**yfgM – Ancillary SecYEG translocon subunit, Escherichia coli**

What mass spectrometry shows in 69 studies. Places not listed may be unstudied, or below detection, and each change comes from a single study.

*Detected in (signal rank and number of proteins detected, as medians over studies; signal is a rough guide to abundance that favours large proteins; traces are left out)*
- adhered cells: #300 of 1000 (1 study)
- cultured cells (Escherichia coli with Escherichia virus T7): #520 of 2700 (1 study)
- cultured cells (Escherichia coli with Escherichia phage hildybeyeler): #610 of 2400 (1 study)
- cultured cells: #630 of 1800 (55 studies, middle half 490 to 790)
- cultured cells (Escherichia coli with Piromyces finnis): #630 of 1600 (1 study)
- biofilm: #730 of 2100 (2 studies, 500 to 960)
- cultured cells (Escherichia coli with Eggerthella lenta): #630 of 1300 (1 study)
- SNU-C5 cells (Homo sapiens with Escherichia coli): #5400 of 9100 (1 study)

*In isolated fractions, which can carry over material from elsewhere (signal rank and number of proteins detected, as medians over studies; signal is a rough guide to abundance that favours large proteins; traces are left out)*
- cultured cells, membrane vesicles, gradient fraction 5: #120 of 2000 (1 study)
- cultured cells, membrane vesicles, gradient fraction 6: #130 of 2000 (1 study)
- cultured cells, membrane vesicles, gradient fraction 7: #140 of 2000 (1 study)
- cultured cells, membranes: #130 of 1600 (2 studies, 77 to 180)
- cultured cells, 40S particles: #110 of 1000 (1 study)
- cultured cells, 50S ribosomal particles: #110 of 860 (1 study)
- cultured cells, membrane vesicles, gradient fraction 4: #190 of 2000 (1 study)
- cultured cells, insoluble fraction: #210 of 2000 (2 studies, 180 to 240)
- cultured cells, 30S ribosomal particles: #150 of 1000 (1 study)
- cultured cells, 20S particles: #160 of 1100 (1 study)
- cultured cells, membrane vesicles, gradient fraction 8: #270 of 2000 (1 study)
- cultured cells, Tris/Triton X-100-soluble fraction: #220 of 820 (1 study)

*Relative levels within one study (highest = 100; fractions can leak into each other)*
- fractions of cultured cells: membranes 100, membrane vesicles, gradient fraction 5 88, membrane vesicles, gradient fraction 4 74, membrane vesicles, gradient fraction 6 72, down to membrane vesicles 30
- fractions of cultured cells: Tris/Triton X-100-soluble fraction 100, Tris/SDS-soluble fraction 4

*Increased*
- Escherichia coli W3110 Δrha cells carrying a rhamnose-inducible expression vector, grown in LB; periplasmic hGH production (DsbA signal peptide) vs empty vector: 2x (n=3)
- Escherichia coli K-12 cells growing in LB; 90 min outgrowth vs stationary phase (0 min): 3.4x (n=2)
- Escherichia coli K-12 MG1655 cells in late stationary phase LB culture; tsp deletion vs wild type: 1.5x (n=3)
- human SNU-C5 colorectal cancer cells; EPEC-0 infection (2 h) vs uninfected: 13x (n=2)
- human SNU-C5 colorectal cancer cells; EPEC-1 infection (2 h) vs uninfected: 66x (n=2)
- human SNU-C5 colorectal cancer cells; EPEC-2 infection (2 h) vs uninfected: 48x (n=2)
- human SNU-C5 colorectal cancer cells; EPEC-1 TirAA infection (2 h) vs uninfected: 76x (n=2)

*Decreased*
- Escherichia coli K12 cells recovered from titanium discs after 24 h; nanopillar surface NW-850-5 vs smooth titanium control surface: 1.8x (n=3)
- OOPS interphase (protein-RNA adducts) from UV-cross-linked Escherichia coli K-12 DH5α cells grown in M9LB medium; exponential phase vs lag phase: 1.4x (n=3)
- OOPS interphase (protein-RNA adducts) from UV-cross-linked Escherichia coli K-12 DH5α cells grown in M9LB medium; early stationary phase vs exponential phase: 1.4x (n=3)
- Escherichia coli K-12 MG1655 cultures; 5x rnpA49 amplification vs rnpA49 parent, both at 40 C: 1.3x (n=2)

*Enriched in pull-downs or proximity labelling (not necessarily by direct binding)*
- anti-FLAG pull-downs of peptidisc-reconstituted membrane proteome from Escherichia coli K-12 cells; PpiD-SPA pull-down vs control pull-down: 89x (n=6)
- anti-FLAG pull-downs of peptidisc-reconstituted membrane proteome from Escherichia coli K-12 cells; SecY-SPA pull-down vs control pull-down: 11x (n=3)
- photoaffinity probe streptavidin pull-downs from Escherichia coli K-12 lysate; phosphohistidine analog probe pull-down vs methyl control probe pull-down: 2.3x (n=3)
- pull-downs from Escherichia coli MG1655 lysate with immobilized DXPS-ABP 1 adducts; DXPS-ABP 1 adduct pull-down vs biotin control: 10x (n=3, technical repeats)

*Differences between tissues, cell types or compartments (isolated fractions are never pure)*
- Escherichia coli K-12 MG1655 cells grown in LB to early stationary phase; Tris/Triton X-100-soluble fraction vs Tris-soluble fraction: quantified only in Triton-soluble (n=3)